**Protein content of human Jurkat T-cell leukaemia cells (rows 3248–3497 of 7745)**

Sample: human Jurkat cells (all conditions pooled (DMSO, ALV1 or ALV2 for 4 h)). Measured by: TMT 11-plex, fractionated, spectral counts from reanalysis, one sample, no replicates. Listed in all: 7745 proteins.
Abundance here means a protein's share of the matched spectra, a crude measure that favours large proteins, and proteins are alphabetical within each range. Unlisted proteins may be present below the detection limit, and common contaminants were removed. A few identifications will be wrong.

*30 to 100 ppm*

| gene | description |
| --- | --- |
| AACS | Acetoacetyl-CoA synthetase |
| ABHD14B | Putative protein-lysine deacylase ABHD14B |
| ABHD17B | Alpha/beta hydrolase domain-containing protein 17B |
| ACADSB | Short/branched chain specific acyl-CoA dehydrogenase, mitochondrial |
| ACSF2 | Medium-chain acyl-CoA ligase ACSF2, mitochondrial |
| ACY1 | Aminoacylase-1 |
| AKAP10 | A-kinase anchor protein 10, mitochondrial |
| ALS2 | Alsin |
| AMPD3 | AMP deaminase 3 |
| ANKRD13A | Ankyrin repeat domain-containing protein 13A |
| ANP32E | Acidic leucine-rich nuclear phosphoprotein 32 family member E |
| AP4E1 | AP-4 complex subunit epsilon-1 |
| ARF5 | ADP-ribosylation factor 5 |
| ARHGAP27 | Rho GTPase-activating protein 27 |
| ARPC3 | Actin-related protein 2/3 complex subunit 3 |
| ASAP1 | Arf-GAP with SH3 domain, ANK repeat and PH domain-containing protein 1 |
| ASF1A | Histone chaperone ASF1A |
| ATE1 | Arginyl-tRNA--protein transferase 1 |
| ATG13 | Autophagy-related protein 13 |
| ATG16L1 | Autophagy-related protein 16-1 |
| ATG5 | Autophagy protein 5 |
| ATP5ME | ATP synthase F(0) complex subunit e, mitochondrial |
| BAG5 | BAG family molecular chaperone regulator 5 |
| BBS9 | Protein PTHB1 |
| BCL9 | B-cell CLL/lymphoma 9 protein |
| BLTP3A | Bridge-like lipid transfer protein family member 3A |
| BNIP1 | Vesicle transport protein SEC20 |
| BRAP | BRCA1-associated protein |
| BRCC3 | Lys-63-specific deubiquitinase BRCC36 |
| BRD9 | Bromodomain-containing protein 9 |
| C19orf47 | Uncharacterized protein C19orf47 |
| CAMK2G | Calcium/calmodulin-dependent protein kinase type II subunit gamma |
| CD38 | ADP-ribosyl cyclase/cyclic ADP-ribose hydrolase 1 |
| CD3E | T-cell surface glycoprotein CD3 epsilon chain |
| CD7 | T-cell antigen CD7 |
| CDC45 | Cell division control protein 45 homolog |
| CDKAL1 | Threonylcarbamoyladenosine tRNA methylthiotransferase |
| CENPC | Centromere protein C |
| CENPU | Centromere protein U |
| CENPV | Centromere protein V |
| CEP295 | Centrosomal protein of 295 kDa |
| CEP57 | Centrosomal protein of 57 kDa |
| CEP78 | Centrosomal protein of 78 kDa |
| CIAO1 | Probable cytosolic iron-sulfur protein assembly protein CIAO1 |
| CIAO3 | Cytosolic iron-sulfur assembly component 3 |
| CKAP4 | Cytoskeleton-associated protein 4 |
| CNPY2 | Protein canopy homolog 2 |
| CNPY3 | Protein canopy homolog 3 |
| COG8 | Conserved oligomeric Golgi complex subunit 8 |
| CTDSPL2 | CTD small phosphatase-like protein 2 |
| CUTA | Protein CutA |
| CYB5R4 | Cytochrome b5 reductase 4 |
| DAP3 | Small ribosomal subunit protein mS29 |
| DCTN3 | Dynactin subunit 3 |
| DCTPP1 | dCTP pyrophosphatase 1 |
| DDAH2 | Putative hydrolase DDAH2 |
| DDB2 | DNA damage-binding protein 2 |
| DENND1C | DENN domain-containing protein 1C |
| DENND4A | C-myc promoter-binding protein |
| DHRS4 | Dehydrogenase/reductase SDR family member 4 |
| DMAP1 | DNA methyltransferase 1-associated protein 1 |
| DNAJC21 | DnaJ homolog subfamily C member 21 |
| DSG2 | Desmoglein-2 |
| DYNC1LI2 | Cytoplasmic dynein 1 light intermediate chain 2 |
| DYNC2I2 | Cytoplasmic dynein 2 intermediate chain 2 |
| EDEM3 | ER degradation-enhancing alpha-mannosidase-like protein 3 |
| EFEMP1 | EGF-containing fibulin-like extracellular matrix protein 1 |
| EHMT1 | Histone-lysine N-methyltransferase EHMT1 |
| ELOA | Elongin-A |
| ENOSF1 | Mitochondrial enolase superfamily member 1 |
| EPHX2 | Bifunctional epoxide hydrolase 2 |
| EXOC6B | Exocyst complex component 6B |
| FAM76B | Protein FAM76B |
| FAM98C | Protein FAM98C |
| FASTKD2 | FAST kinase domain-containing protein 2, mitochondrial |
| FASTKD5 | FAST kinase domain-containing protein 5, mitochondrial |
| FBLN2 | Fibulin-2 |
| FCHO1 | F-BAR domain only protein 1 |
| FDXR | NADPH:adrenodoxin oxidoreductase, mitochondrial |
| FKBPL | FK506-binding protein-like |
| FOXP4 | Forkhead box protein P4 |
| FSD1 | Fibronectin type III and SPRY domain-containing protein 1 |
| GALNT1 | Polypeptide N-acetylgalactosaminyltransferase 1 |
| GAMT | Guanidinoacetate N-methyltransferase |
| GET4 | Golgi to ER traffic protein 4 homolog |
| GGA3 | ADP-ribosylation factor-binding protein GGA3 |
| GIMAP4 | GTPase IMAP family member 4 |
| GLB1 | Beta-galactosidase |
| GLUL | Glutamine synthetase |
| GMPPA | Mannose-1-phosphate guanylyltransferase regulatory subunit alpha |
| GMPPB | Mannose-1-phosphate guanylyltransferase catalytic subunit beta |
| GMPR2 | GMP reductase 2 |
| GORASP2 | Golgi reassembly-stacking protein 2 |
| GRAP | GRB2-related adapter protein |
| GRK6 | G protein-coupled receptor kinase 6 |
| GSN | Gelsolin |
| HDGFL2 | Hepatoma-derived growth factor-related protein 2 |
| HEBP2 | Heme-binding protein 2 |
| HIBCH | 3-hydroxyisobutyryl-CoA hydrolase, mitochondrial |
| IFT27 | Intraflagellar transport protein 27 homolog |
| IMP4 | U3 small nucleolar ribonucleoprotein protein IMP4 |
| INTS12 | Integrator complex subunit 12 |
| INTS5 | Integrator complex subunit 5 |
| INTS8 | Integrator complex subunit 8 |
| IRF2BPL | Probable E3 ubiquitin-protein ligase IRF2BPL |
| ISY1 | Pre-mRNA-splicing factor ISY1 homolog |
| JADE3 | Protein Jade-3 |
| KANK2 | KN motif and ankyrin repeat domain-containing protein 2 |
| KLC4 | Kinesin light chain 4 |
| LARP4B | La-related protein 4B |
| LCMT2 | tRNA wybutosine-synthesizing protein 4 |
| LSM6 | U6 snRNA-associated Sm-like protein LSm6 |
| MAGED1 | Melanoma-associated antigen D1 |
| MAML1 | Mastermind-like protein 1 |
| MAP2K3 | Dual specificity mitogen-activated protein kinase kinase 3 |
| MAP3K20 | Mitogen-activated protein kinase kinase kinase 20 |
| MAPK3 | Mitogen-activated protein kinase 3 |
| MASTL | Serine/threonine-protein kinase greatwall |
| MBD4 | Methyl-CpG-binding domain protein 4 |
| MCCC1 | Methylcrotonoyl-CoA carboxylase subunit alpha, mitochondrial |
| MED4 | Mediator of RNA polymerase II transcription subunit 4 |
| MESD | LRP chaperone MESD |
| MGME1 | Mitochondrial genome maintenance exonuclease 1 |
| MGMT | Methylated-DNA--protein-cysteine methyltransferase |
| MKRN2 | E3 ubiquitin-protein ligase makorin-2 |
| MOB1B | MOB kinase activator 1B |
| MOB4 | MOB-like protein phocein |
| MOSPD2 | Motile sperm domain-containing protein 2 |
| MRPL3 | Large ribosomal subunit protein uL3m |
| MRPL37 | Large ribosomal subunit protein mL37 |
| MRPL38 | Large ribosomal subunit protein mL38 |
| MRPS31 | Small ribosomal subunit protein mS31 |
| MTMR2 | Phosphatidylinositol-3,5-bisphosphate 3-phosphatase MTMR2 |
| MVP | Major vault protein |
| NCOA6 | Nuclear receptor coactivator 6 |
| NDC1 | Nucleoporin NDC1 |
| NDEL1 | Nuclear distribution protein nudE-like 1 |
| NDUFAF1 | Complex I intermediate-associated protein 30, mitochondrial |
| NDUFV1 | NADH dehydrogenase [ubiquinone] flavoprotein 1, mitochondrial |
| NEDD4 | E3 ubiquitin-protein ligase NEDD4 |
| NENF | Neudesin |
| NFATC2 | Nuclear factor of activated T-cells, cytoplasmic 2 |
| NIBAN2 | Protein Niban 2 |
| NOA1 | Nitric oxide-associated protein 1 |
| NOP16 | Nucleolar protein 16 |
| NR3C1 | Glucocorticoid receptor |
| NSMCE4A | Non-structural maintenance of chromosomes element 4 homolog A |
| NUB1 | NEDD8 ultimate buster 1 |
| NUBP2 | Cytosolic Fe-S cluster assembly factor NUBP2 |
| OAT | Ornithine aminotransferase, mitochondrial |
| ORC6 | Origin recognition complex subunit 6 |
| OS9 | Protein OS-9 |
| PAG1 | Phosphoprotein associated with glycosphingolipid-enriched microdomains 1 |
| PARP4 | Protein mono-ADP-ribosyltransferase PARP4 |
| PCCB | Propionyl-CoA carboxylase beta chain, mitochondrial |
| PCNP | PEST proteolytic signal-containing nuclear protein |
| PDCD6 | Programmed cell death protein 6 |
| PDXP | Chronophin |
| PEPD | Xaa-Pro dipeptidase |
| PFKFB3 | 6-phosphofructo-2-kinase/fructose-2,6-bisphosphatase 3 |
| PGM3 | Phosphoacetylglucosamine mutase |
| PHACTR4 | Phosphatase and actin regulator 4 |
| PICALM | Phosphatidylinositol-binding clathrin assembly protein |
| PIK3CD | Phosphatidylinositol 4,5-bisphosphate 3-kinase catalytic subunit delta isoform |
| PLEKHA1 | Pleckstrin homology domain-containing family A member 1 |
| POC5 | Centrosomal protein POC5 |
| POGK | Pogo transposable element with KRAB domain |
| PPAN | Suppressor of SWI4 1 homolog |
| PPP3CB | Serine/threonine-protein phosphatase 2B catalytic subunit beta isoform |
| PRKAB1 | 5'-AMP-activated protein kinase subunit beta-1 |
| PRPF18 | Pre-mRNA-splicing factor 18 |
| PTAR1 | Protein prenyltransferase alpha subunit repeat-containing protein 1 |
| R3HDM1 | R3H domain-containing protein 1 |
| RAB1B | Ras-related protein Rab-1B |
| RASGRP2 | RAS guanyl-releasing protein 2 |
| RBCK1 | RanBP-type and C3HC4-type zinc finger-containing protein 1 |
| RBM7 | RNA-binding protein 7 |
| RCN2 | Reticulocalbin-2 |
| RDH11 | Retinol dehydrogenase 11 |
| RELCH | RAB11-binding protein RELCH |
| RGS14 | Regulator of G-protein signaling 14 |
| RPL14 | Large ribosomal subunit protein eL14 |
| RPL34 | Large ribosomal subunit protein eL34 |
| RPP40 | Ribonuclease P protein subunit p40 |
| RPUSD2 | Pseudouridylate synthase RPUSD2 |
| RRP8 | Ribosomal RNA-processing protein 8 |
| RSRC2 | Arginine/serine-rich coiled-coil protein 2 |
| RTCA | RNA 3'-terminal phosphate cyclase |
| RUBCN | Run domain Beclin-1-interacting and cysteine-rich domain-containing protein |
| RXRB | Retinoic acid receptor RXR-beta |
| SCAMP1 | Secretory carrier-associated membrane protein 1 |
| SEPHS1 | Selenide, water dikinase 1 |
| SGPL1 | Sphingosine-1-phosphate lyase 1 |
| SH3GLB2 | Endophilin-B2 |
| SH3PXD2B | SH3 and PX domain-containing protein 2B |
| SHPK | Sedoheptulokinase |
| SIPA1L2 | Signal-induced proliferation-associated 1-like protein 2 |
| SIRT6 | NAD-dependent protein deacylase sirtuin-6 |
| SLBP | Histone RNA hairpin-binding protein |
| SLC25A24 | Mitochondrial adenyl nucleotide antiporter SLC25A24 |
| SLC25A6 | ADP/ATP translocase 3 |
| SMNDC1 | Survival of motor neuron-related-splicing factor 30 |
| SMYD2 | N-lysine methyltransferase SMYD2 |
| SNUPN | Snurportin-1 |
| SP1 | Transcription factor Sp1 |
| SPC25 | Kinetochore protein Spc25 |
| SPCS2 | Signal peptidase complex subunit 2 |
| SQSTM1 | Sequestosome-1 |
| SRSF10 | Serine/arginine-rich splicing factor 10 |
| STAM2 | Signal transducing adapter molecule 2 |
| STEEP1 | STING ER exit protein |
| STIL | SCL-interrupting locus protein |
| STRN4 | Striatin-4 |
| STUB1 | E3 ubiquitin-protein ligase CHIP |
| SUN2 | SUN domain-containing protein 2 |
| SYPL1 | Synaptophysin-like protein 1 |
| TAF1C | TATA box-binding protein-associated factor RNA polymerase I subunit C |
| TAF5L | TAF5-like RNA polymerase II p300/CBP-associated factor-associated factor 65 kDa subunit 5L |
| TAF6L | TAF6-like RNA polymerase II p300/CBP-associated factor-associated factor 65 kDa subunit 6L |
| TBC1D10A | TBC1 domain family member 10A |
| TCP11L1 | T-complex protein 11-like protein 1 |
| TGFBRAP1 | Transforming growth factor-beta receptor-associated protein 1 |
| TICRR | Treslin |
| TK1 | Thymidine kinase, cytosolic |
| TLE1 | Transducin-like enhancer protein 1 |
| TM9SF4 | Transmembrane 9 superfamily member 4 |
| TMED2 | Transmembrane emp24 domain-containing protein 2 |
| TNFAIP3 | Tumor necrosis factor alpha-induced protein 3 |
| TNRC18 | Trinucleotide repeat-containing gene 18 protein |
| TRAF5 | TNF receptor-associated factor 5 |
| TRIM21 | E3 ubiquitin-protein ligase TRIM21 |
| TRIM4 | E3 ubiquitin-protein ligase TRIM4 |
| TRIM5 | Tripartite motif-containing protein 5 |
| TRUB1 | Pseudouridylate synthase TRUB1 |
| TSPYL5 | Testis-specific Y-encoded-like protein 5 |
| TTC28 | Tetratricopeptide repeat protein 28 |
| UBE2Z | Ubiquitin-conjugating enzyme E2 Z |
| UBXN1 | UBX domain-containing protein 1 |
| UQCRFS1 | Cytochrome b-c1 complex subunit Rieske, mitochondrial |
| USP20 | Ubiquitin carboxyl-terminal hydrolase 20 |
| USP42 | Ubiquitin carboxyl-terminal hydrolase 42 |
| VPS25 | Vacuolar protein-sorting-associated protein 25 |
| VRK3 | Serine/threonine-protein kinase VRK3 |
| WDCP | WD repeat and coiled-coil-containing protein |
| WDR41 | WD repeat-containing protein 41 |
| ZC3H8 | Zinc finger CCCH domain-containing protein 8 |
| ZFP91 | E3 ubiquitin-protein ligase ZFP91 |
| ZNF207 | BUB3-interacting and GLEBS motif-containing protein ZNF207 |
| ZNF507 | Zinc finger protein 507 |
| ZNF609 | Zinc finger protein 609 |